## Tm4sf1 – Transmembrane 4 L6 family member 1, Mus musculus

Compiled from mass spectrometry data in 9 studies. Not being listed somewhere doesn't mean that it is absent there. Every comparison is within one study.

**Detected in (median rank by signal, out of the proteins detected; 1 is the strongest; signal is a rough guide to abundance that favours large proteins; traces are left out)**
* kidney | #3800 of 6000 (3 studies, 2200 to 4700)

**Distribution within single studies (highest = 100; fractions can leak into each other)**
* kidney 100, liver 13, brain 13
* fractions of 4T1 cells: small extracellular vesicles 100, motile vesicles 60, large extracellular vesicles 26, blebbisomes 24, down to 2800 g pellet 13

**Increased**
* mouse EPP2 pancreatic cancer cells with doxycycline-induced Cas9 | Elp3 knockout vs control, both DMSO | 2.3-fold (n=5)
* subcutaneous white adipose tissue of male C57BL/6J mice | cold (5 °C) vs thermoneutral (30 °C), 3 weeks | 2.9-fold (n=5)

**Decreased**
* mouse C3H10T1/2 cells | Acly shRNA knockdown vs control | 2.2-fold (n=3)
* cultured dorsal root ganglion explants of adult wild-type mice | oxaliplatin (50 uM, 48 h) vs vehicle | 2.4-fold (n=4)
* cultured dorsal root ganglion explants of adult wild-type mice | oxaliplatin (25 uM, 48 h) vs vehicle | 1.8-fold (n=4)

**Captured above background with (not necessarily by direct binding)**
* anti-HA pull-downs from homozygous VPS35 D620N knock-in mouse embryonic fibroblasts | LysoTag lysosome IP vs mock IP | 13-fold (n=6)

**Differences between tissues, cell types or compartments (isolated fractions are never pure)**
* extracellular vesicles from mouse 4T1 breast cancer cells | MoVes vs large EVs | 2-fold higher (n=3)
* Mus musculus | kidney vs brain | 7.9-fold higher (n=2)